# Ciliary microtubule inner protein 6 (Cimip6), Mus musculus

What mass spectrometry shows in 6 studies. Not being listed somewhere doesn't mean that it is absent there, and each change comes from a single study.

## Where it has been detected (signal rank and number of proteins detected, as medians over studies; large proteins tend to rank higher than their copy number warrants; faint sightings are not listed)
  round spermatids; #2500 of 5200 (1 study)
  testis; #3600 of 5900 (3 studies, 3300 to 3800)

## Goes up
  round spermatids vs late diplotene spermatocytes, in sorted male germ cells from mouse testis: quantified only in Round spermatids (n=3)

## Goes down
  Mov10l1 conditional knockout vs littermate control, in testes of adult mice: 2.4× (n=5)
  NHWD870 (4 mg/kg, 3 weeks) vs untreated, in testis of six-week-old male C57 mice: 1.3× (n=3)